## Immunity protein Imm33 domain-containing protein (PA14_32280), Pseudomonas aeruginosa

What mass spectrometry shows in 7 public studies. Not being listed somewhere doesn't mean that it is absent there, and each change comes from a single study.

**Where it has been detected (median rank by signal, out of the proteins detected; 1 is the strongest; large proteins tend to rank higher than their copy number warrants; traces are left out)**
- cultured cells | #480 of 2600 (6 studies, 290 to 810)

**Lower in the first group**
- nutrient-replete growth vs 48 h nitrogen starvation [Pseudomonas aeruginosa UCBPP-PA14 cells in MOPS minimal medium]: 15× (n=4)
- 3 h vs 1 h of growth [Pseudomonas aeruginosa PA14 liquid cultures]: 2.1× (n=4)